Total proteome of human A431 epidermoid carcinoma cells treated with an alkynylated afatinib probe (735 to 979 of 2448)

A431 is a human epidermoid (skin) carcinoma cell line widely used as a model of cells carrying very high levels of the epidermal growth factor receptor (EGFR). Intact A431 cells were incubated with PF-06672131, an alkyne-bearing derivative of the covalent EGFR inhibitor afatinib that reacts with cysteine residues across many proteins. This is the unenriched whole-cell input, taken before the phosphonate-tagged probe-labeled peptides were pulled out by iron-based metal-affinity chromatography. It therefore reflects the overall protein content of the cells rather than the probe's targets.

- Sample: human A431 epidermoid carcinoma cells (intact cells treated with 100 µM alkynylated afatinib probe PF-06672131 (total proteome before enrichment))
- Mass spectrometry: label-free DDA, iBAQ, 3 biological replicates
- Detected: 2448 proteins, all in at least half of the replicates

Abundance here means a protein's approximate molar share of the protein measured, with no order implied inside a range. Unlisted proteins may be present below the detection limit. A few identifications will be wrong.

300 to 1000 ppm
symbol,description
ACTL6A,Actin-like protein 6A
CHCHD2/CHCHD2P9,Coiled-coil-helix-coiled-coil-helix domain-containing protein 2
DNPH1,5-hydroxymethyl-dUMP N-hydrolase
ERLIN2,Erlin-2
FARSA,Phenylalanine--tRNA ligase alpha subunit
FKBP2,Peptidyl-prolyl cis-trans isomerase FKBP2
FLNB,Filamin-B
GSR,"Glutathione reductase, mitochondrial"
HNRNPA0,Heterogeneous nuclear ribonucleoprotein A0
IDH3A,"Isocitrate dehydrogenase [NAD] subunit alpha, mitochondrial"
IMPDH1,Inosine-5'-monophosphate dehydrogenase 1
MCM2,DNA replication licensing factor MCM2
MCM6,DNA replication licensing factor MCM6
MTPN,Myotrophin
NSUN2,RNA cytosine C(5)-methyltransferase NSUN2
NUP62,Nuclear pore glycoprotein p62
PDAP1,28 kDa heat- and acid-stable phosphoprotein
PGM1,Phosphoglucomutase-1
PIN4,Peptidyl-prolyl cis-trans isomerase NIMA-interacting 4
PTMA,Prothymosin alpha
RCC1,Regulator of chromosome condensation
RHOG,Rho-related GTP-binding protein RhoG
RPL10,Large ribosomal subunit protein uL16
RPS23,Small ribosomal subunit protein uS12
SF3A1,Splicing factor 3A subunit 1
SF3A3,Splicing factor 3A subunit 3
SLC30A7,Zinc transporter 7
STK26,Serine/threonine-protein kinase 26
SYAP1,Synapse-associated protein 1
SYNCRIP,Heterogeneous nuclear ribonucleoprotein Q
SYNGR2,Synaptogyrin-2
U2AF2,Splicing factor U2AF 65 kDa subunit
VAPA,Vesicle-associated membrane protein-associated protein A

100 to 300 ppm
symbol,protein
ABCF1,ATP-binding cassette sub-family F member 1
ACSL4,Long-chain-fatty-acid--CoA ligase 4
ACTR1A,Alpha-centractin
AIMP2,Aminoacyl tRNA synthase complex-interacting multifunctional protein 2
AKR7A2,Aflatoxin B1 aldehyde reductase member 2
ALDH7A1,Alpha-aminoadipic semialdehyde dehydrogenase
AMPD2,AMP deaminase 2
ANP32B,Acidic leucine-rich nuclear phosphoprotein 32 family member B
API5,Apoptosis inhibitor 5
APMAP,Adipocyte plasma membrane-associated protein
ARHGAP1,Rho GTPase-activating protein 1
ARL6IP1,ADP-ribosylation factor-like protein 6-interacting protein 1
ASNS,Asparagine synthetase [glutamine-hydrolyzing]
ATP6V1G1/ATP6V1G2,V-type proton ATPase subunit G 1
ATXN2L,Ataxin-2-like protein
BCAT2,"Branched-chain-amino-acid aminotransferase, mitochondrial"
BTF3L4,Transcription factor BTF3 homolog 4
BZW2,eIF5-mimic protein 1
C12orf57,Protein C10
CALR,Calreticulin
CCDC25,Coiled-coil domain-containing protein 25
CD59,CD59 glycoprotein
CDC123,Translation initiation factor eIF2 assembly protein
CDKN2AIPNL,CDKN2AIP N-terminal-like protein
CHMP5,Charged multivesicular body protein 5
CHORDC1,Cysteine and histidine-rich domain-containing protein 1
CIAPIN1,Anamorsin
CKAP4,Cytoskeleton-associated protein 4
CMSS1,Protein CMSS1
CNPY2,Protein canopy homolog 2
COMT,Catechol O-methyltransferase
COPA,Coatomer subunit alpha
COPE,Coatomer subunit epsilon
COPG1,Coatomer subunit gamma-1
COX5B,"Cytochrome c oxidase subunit 5B, mitochondrial"
CPSF7,Cleavage and polyadenylation specificity factor subunit 7
CRKL,Crk-like protein
CTNNB1,Catenin beta-1
CYB5R3,NADH-cytochrome b5 reductase 3
DCTN2,Dynactin subunit 2
DCUN1D1,DCN1-like protein 1
DDT/DDTL,D-dopachrome decarboxylase
DDX21,Nucleolar RNA helicase 2
DDX3X/DDX3Y,ATP-dependent RNA helicase DDX3X
DECR1,"2,4-dienoyl-CoA reductase [(3E)-enoyl-CoA-producing], mitochondrial"
DEK,Protein DEK
DNAJB11,DnaJ homolog subfamily B member 11
DNAJC8,DnaJ homolog subfamily C member 8
DNAJC9,DnaJ homolog subfamily C member 9
DNM1L,Dynamin-1-like protein
DR1,Protein Dr1
DYNLL2,"Dynein light chain 2, cytoplasmic"
EDF1,Endothelial differentiation-related factor 1
EIF3C/EIF3CL,Eukaryotic translation initiation factor 3 subunit C
EIF3H,Eukaryotic translation initiation factor 3 subunit H
EIF4E,Eukaryotic translation initiation factor 4E
EIF5,Eukaryotic translation initiation factor 5
ELOB,Elongin-B
EMD,Emerin
EMG1,Ribosomal RNA small subunit methyltransferase NEP1
EPCAM,Epithelial cell adhesion molecule
ERO1A,ERO1-like protein alpha
F11R,Junctional adhesion molecule A
FAM3C,Protein FAM3C
FUS,RNA-binding protein FUS
GBP1,Guanylate-binding protein 1
GCN1,Stalled ribosome sensor GCN1
GLOD4,Glyoxalase domain-containing protein 4
GNL1,Guanine nucleotide-binding protein-like 1
GNPNAT1,Glucosamine 6-phosphate N-acetyltransferase
GPD2,"Glycerol-3-phosphate dehydrogenase, mitochondrial"
GSTK1,Glutathione S-transferase kappa 1
GSTZ1,Maleylacetoacetate isomerase
GYG1,Glycogenin-1
HARS1,"Histidine--tRNA ligase, cytoplasmic"
HNRNPDL,Heterogeneous nuclear ribonucleoprotein D-like
HNRNPUL2,Heterogeneous nuclear ribonucleoprotein U-like protein 2
HSD17B4,Peroxisomal multifunctional enzyme type 2
IARS1,"Isoleucine--tRNA ligase, cytoplasmic"
IMMT,MICOS complex subunit MIC60
IPO9,Importin-9
IRF6,Interferon regulatory factor 6
ISG15,Ubiquitin-like protein ISG15
ISOC1,Isochorismatase domain-containing protein 1
ITGA3,Integrin alpha-3
ITGA6,Integrin alpha-6
ITGB4,Integrin beta-4
JPT2,Jupiter microtubule associated homolog 2
KIF5B,Kinesin-1 heavy chain
KRT5,"Keratin, type II cytoskeletal 5"
LARS1,"Leucine--tRNA ligase, cytoplasmic"
LGALS3,Galectin-3
LIN7C,Protein lin-7 homolog C
LMAN2,Vesicular integral-membrane protein VIP36
LSM8,U6 snRNA-associated Sm-like protein LSm8
LUC7L2,Putative RNA-binding protein Luc7-like 2
LUC7L3,Luc7-like protein 3
MACROH2A1,Core histone macro-H2A.1
MANF,Mesencephalic astrocyte-derived neurotrophic factor
MAP2K2,Dual specificity mitogen-activated protein kinase kinase 2
MAPK1,Mitogen-activated protein kinase 1
MAT2A,S-adenosylmethionine synthase isoform type-2
ME2,"NAD-dependent malic enzyme, mitochondrial"
MOB1A/MOB1B,MOB kinase activator 1A
MRPL11,Large ribosomal subunit protein uL11m
MRPL49,Large ribosomal subunit protein mL49
MSH2,DNA mismatch repair protein Msh2
MYDGF,Myeloid-derived growth factor
NAA50,N-alpha-acetyltransferase 50
NACA,"Nascent polypeptide-associated complex subunit alpha, muscle-specific form"
NANS,N-acetylneuraminate-9-phosphate synthase
NDRG1,Protein NDRG1
NDUFA8,NADH dehydrogenase [ubiquinone] 1 alpha subcomplex subunit 8
NDUFAB1,"Acyl carrier protein, mitochondrial"
NDUFB3,NADH dehydrogenase [ubiquinone] 1 beta subcomplex subunit 3
NDUFV2,"NADH dehydrogenase [ubiquinone] flavoprotein 2, mitochondrial"
NHERF1,Na(+)/H(+) exchange regulatory cofactor NHE-RF1
NLRP2,"NACHT, LRR and PYD domains-containing protein 2"
NME1,Nucleoside diphosphate kinase A
NUDCD2,NudC domain-containing protein 2
NUP93,Nuclear pore complex protein Nup93
PABPC4,Polyadenylate-binding protein 4
PAFAH1B3,Platelet-activating factor acetylhydrolase IB subunit alpha1
PBK,Lymphokine-activated killer T-cell-originated protein kinase
PDCD6IP,Programmed cell death 6-interacting protein
PFDN2,Prefoldin subunit 2
PGAM5,"Serine/threonine-protein phosphatase PGAM5, mitochondrial"
PGRMC1,Membrane-associated progesterone receptor component 1
PIR,Pirin
PKN2,Serine/threonine-protein kinase N2
PNP,Purine nucleoside phosphorylase
POLR1D,DNA-directed RNA polymerases I and III subunit RPAC2
PPA2,"Inorganic pyrophosphatase 2, mitochondrial"
PPME1,Protein phosphatase methylesterase 1
PPP1CC,Serine/threonine-protein phosphatase PP1-gamma catalytic subunit
PPP1R14B,Protein phosphatase 1 regulatory subunit 14B
PPP2R5D,Serine/threonine-protein phosphatase 2A 56 kDa regulatory subunit delta isoform
PRKDC,DNA-dependent protein kinase catalytic subunit
PRPS1/PRPS1L1,Ribose-phosphate pyrophosphokinase 1
PSMB1,Proteasome subunit beta type-1
PSMB3,Proteasome subunit beta type-3
PSMB9,Proteasome subunit beta type-9
PSMC4,26S proteasome regulatory subunit 6B
PSMC6,26S proteasome regulatory subunit 10B
PSMD4,26S proteasome non-ATPase regulatory subunit 4
PSMD7,26S proteasome non-ATPase regulatory subunit 7
PSMD8,26S proteasome non-ATPase regulatory subunit 8
RAB10,Ras-related protein Rab-10
RAB21,Ras-related protein Rab-21
RAB8A,Ras-related protein Rab-8A
RAD23A,UV excision repair protein RAD23 homolog A
RBMS1,"RNA-binding motif, single-stranded-interacting protein 1"
RCN1,Reticulocalbin-1
REEP5,Receptor expression-enhancing protein 5
RFC2,Replication factor C subunit 2
RFC4,Replication factor C subunit 4
RIDA,2-iminobutanoate/2-iminopropanoate deaminase
RNPEP,Aminopeptidase B
RPA3,Replication protein A 14 kDa subunit
RPL18A,Large ribosomal subunit protein eL20
RPL19,Large ribosomal subunit protein eL19
RPRD1B,Regulation of nuclear pre-mRNA domain-containing protein 1B
RPS10/RPS10P5,Small ribosomal subunit protein eS10
S100A16,Protein S100-A16
SAMHD1,Deoxynucleoside triphosphate triphosphohydrolase SAMHD1
SBDS,Ribosome maturation protein SBDS
SDF2L1,Stromal cell-derived factor 2-like protein 1
SF1,Splicing factor 1
SF3B1,Splicing factor 3B subunit 1
SH3GL1,Endophilin-A2
SLC16A1,Monocarboxylate transporter 1
SLC25A5,ADP/ATP translocase 2
SNRNP70,U1 small nuclear ribonucleoprotein 70 kDa
SNX2,Sorting nexin-2
SORD,Sorbitol dehydrogenase
SPCS2,Signal peptidase complex subunit 2
SPINT2,Kunitz-type protease inhibitor 2
SPR,Sepiapterin reductase
SQSTM1,Sequestosome-1
SRP14,Signal recognition particle 14 kDa protein
STT3A,Dolichyl-diphosphooligosaccharide--protein glycosyltransferase subunit STT3A
SUCLA2,"Succinate--CoA ligase [ADP-forming] subunit beta, mitochondrial"
SUCLG2,"Succinate--CoA ligase [GDP-forming] subunit beta, mitochondrial"
SUMO1/SUMO1P1,Small ubiquitin-related modifier 1
SURF4,Surfeit locus protein 4
SYNJ2BP,Synaptojanin-2-binding protein
TACSTD2,Tumor-associated calcium signal transducer 2
TES,Testin
TIMM13,Mitochondrial import inner membrane translocase subunit Tim13
TLN1,Talin-1
TMCO1,Calcium load-activated calcium channel
TMEM263,Transmembrane protein 263
TMPO,"Lamina-associated polypeptide 2, isoform alpha"
TOMM20,Mitochondrial import receptor subunit TOM20 homolog
TRA2B,Transformer-2 protein homolog beta
TRIM25,E3 ubiquitin/ISG15 ligase TRIM25
TSN,Translin
TUBA4A,Tubulin alpha-4A chain
UBA2,SUMO-activating enzyme subunit 2
UBE2C,Ubiquitin-conjugating enzyme E2 C
UBQLN1,Ubiquilin-1
UCHL5,Ubiquitin carboxyl-terminal hydrolase isozyme L5
UFD1,Ubiquitin recognition factor in ER-associated degradation protein 1
UGDH,UDP-glucose 6-dehydrogenase
UQCRB,Cytochrome b-c1 complex subunit 7
UQCRFS1/UQCRFS1P1,"Cytochrome b-c1 complex subunit Rieske, mitochondrial"
VAMP8,Vesicle-associated membrane protein 8
VPS35,Vacuolar protein sorting-associated protein 35
WARS1,"Tryptophan--tRNA ligase, cytoplasmic"
YBX3,Y-box-binding protein 3
YWHAQ,14-3-3 protein theta
ZYX,Zyxin